Mkln1 (Muskelin), Rattus norvegicus

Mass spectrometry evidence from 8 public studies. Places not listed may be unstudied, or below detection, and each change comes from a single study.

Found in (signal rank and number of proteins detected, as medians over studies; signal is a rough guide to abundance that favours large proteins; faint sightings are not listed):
* heart primordium; #2100 of 7200 (1 study)
* primitive heart tube; #2500 of 7100 (1 study)
* heart ventricle; #1400 of 2100 (1 study)
* INS-1 832/13 cells; #1900 of 3200 (1 study)
* neurointermediate lobe of pituitary; #3800 of 7800 (1 study)
* INS-1E cells; #5300 of 10000 (1 study)

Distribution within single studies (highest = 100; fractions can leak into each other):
* fractions of INS-1E cells: cytoplasm 100, whole 44, membranes 16, nucleus 15

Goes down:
* thapsigargin 200 nM (16 h) vs untreated — rat INS-1E insulinoma cells — 1.6x (n=2)
* thapsigargin 200 nM (24 h) vs untreated — rat INS-1E insulinoma cells — 1.7x (n=2)
* Torin1 vs untreated, Tex264 knockout — rat RCS chondrosarcoma cells — 2.5x (n=4)

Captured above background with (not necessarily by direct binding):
* AKAP2 immunoprecipitation vs control IgG — anti-AKAP2 immunoprecipitations from primary rat cardiac fibroblasts — quantified only in AKAP2 IP (n=3)

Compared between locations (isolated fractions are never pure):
* cytoplasm vs total lysate — Rattus norvegicus INS-1E cells — 1.8x higher (n=3)
* membrane fraction vs total lysate — Rattus norvegicus INS-1E cells — 3.3x lower (n=3)
* nucleus vs total lysate — Rattus norvegicus INS-1E cells — 3x lower (n=3)